== LOC100136508 Ubiquitin-conjugating enzyme E2 variant 1, Salmo salar ==

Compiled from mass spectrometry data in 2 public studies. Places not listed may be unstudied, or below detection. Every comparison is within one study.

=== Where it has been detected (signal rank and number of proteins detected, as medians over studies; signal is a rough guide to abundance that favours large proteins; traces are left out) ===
- skin mucus: no. 440 of 860 (1 study)
- telencephalon: no. 2200 of 9700 (1 study)
- cerebellum: no. 2400 of 9300 (1 study)
- optic tectum: no. 2800 of 9400 (1 study)
- medulla oblongata: no. 3400 of 9100 (1 study)
- pituitary gland: no. 4300 of 9400 (1 study)